**PA14_34490, Putative acyl-CoA dehydrogenase, Pseudomonas aeruginosa**

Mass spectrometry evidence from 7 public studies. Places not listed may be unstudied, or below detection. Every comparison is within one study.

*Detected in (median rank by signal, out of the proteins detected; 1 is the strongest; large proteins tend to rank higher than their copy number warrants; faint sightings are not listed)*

- pellicle biofilm  rank 460 of 1800 (1 study)
- cultured cells  rank 650 of 2500 (6 studies, 280 to 1800)

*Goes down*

- nutrient-replete growth vs 48 h nitrogen starvation, in Pseudomonas aeruginosa UCBPP-PA14 cells in MOPS minimal medium: 1.8x (n=4)
- 3 h vs 1 h of growth, in Pseudomonas aeruginosa PA14 liquid cultures: 4.6x (n=4)
- 6 h vs 1 h of growth, in Pseudomonas aeruginosa PA14 liquid cultures: 2.5x (n=4)